**Small molecules in wild-type C57BL/6 mouse liver by positive-ion LC-MS**

Livers from wild-type C57BL/6 mice were snap frozen after the animals were bled out. Metabolites were extracted in cold methanol, acetonitrile and water and measured by reversed-phase LC-MS in positive ion mode. These animals are the healthy controls for mouse models of sickle cell disease and beta-thalassemia.

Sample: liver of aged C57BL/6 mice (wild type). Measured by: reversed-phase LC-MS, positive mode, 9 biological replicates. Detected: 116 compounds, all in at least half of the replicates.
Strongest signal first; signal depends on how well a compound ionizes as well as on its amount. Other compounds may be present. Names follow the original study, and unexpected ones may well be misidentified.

1. Glutathione
2. Valine
3. Nicotinamide
4. Carnitine
5. Hypoxanthine
6. Leucine
7. Choline
8. Creatine
9. AMP
10. Proline
11. Glutamine
12. 5-Oxoproline
13. Glutamic acid
14. Lysine
15. CAR 4:0;OH
16. Phenylalanine
17. Inosine
18. CAR 3:0
19. N-Methylethanolamine phosphate
20. Tyrosine
21. Methionine
22. Tryptophan
23. Histidine
24. Spermidine
25. Adenine
26. Adenosine
27. Threonine
28. Dimethylglycine
29. CAR 4:0
30. Acetylcholine
31. Cysteinylglycine
32. 5-Hydroxyisouric acid
33. Sphingosine
34. Picolinic acid
35. S-Adenosylhomocysteine
36. Glycine
37. gamma-Oxalocrotonic acid
38. Ornithine
39. Serine
40. Anthranilic acid
41. gamma-Glutamylputrescine
42. Hydroxyisovalerylcarnitine
43. Cysteine
44. Citrulline
45. Asparagine
46. gamma-Glutamylcysteine
47. Allantoic acid
48. CAR 18:1
49. Arginine
50. Creatinine
51. Hypotaurine
52. S-Adenosylmethionine
53. NAD+
54. Guanine
55. Pantetheine 4'-phosphate
56. CAR 6:0;DC
57. Guanosine
58. N-Acetylcitrulline
59. 3-Methyldioxyindole
60. N-Acetylornithine
61. Indole-3-acetaldehyde
62. CAR 6:0
63. 6-Phosphogluconic acid
64. Guanidoacetic acid
65. CAR 4:0;DC
66. dAMP
67. CAR 16:0
68. CoA 18:2
69. gamma-Glutamyl-gamma-aminobutyric acid
70. gamma-Glutamylalanine
71. CAR 20:4
72. Phosphoserine
73. S-Glutathionylcysteine
74. Pyridoxamine 5'-phosphate
75. CAR 16:1
76. FMN
77. CAR 18:0
78. Indole
79. Cytosine
80. Putrescine
81. Dopamine
82. Adenylosuccinic acid
83. Carnosine
84. gamma-Glutamylglutamine
85. CAR 12:1
86. Glucosamine
87. 5,10-Methenyltetrahydrofolic acid
88. CAR 18:2;OH
89. CAR 8:0
90. Indoxyl
91. Thymine
92. CAR 10:1
93. Serotonin
94. NADP+
95. S-Lactoylglutathione
96. CAR 14:0
97. CDP-choline
98. Spermine
99. Formyl-5-hydroxykynurenamine or Kynurenine
100. Indolepyruvic acid
101. CAR 5:1
102. CAR 14:1
103. N-Formylkynurenine
104. CAR 8:1
105. 4'-Phosphopantothenic acid
106. Pyridoxal
107. 5-Phosphoribosylamine
108. Indole-3-acetic acid
109. Pantetheine
110. CAR 12:0
111. 2',3'-Cyclic CMP
112. 10-Formyldihydrofolic acid
113. Phosphocreatine
114. CDP
115. 6-Hydroxykynurenic acid
116. Biliverdin

Glutathione is the strongest signal, which fits the liver's role as the main site of glutathione synthesis. Valine, leucine and other amino acids follow, along with nicotinamide, carnitine, choline and creatine. Short-chain acylcarnitines such as propionylcarnitine also rank fairly high.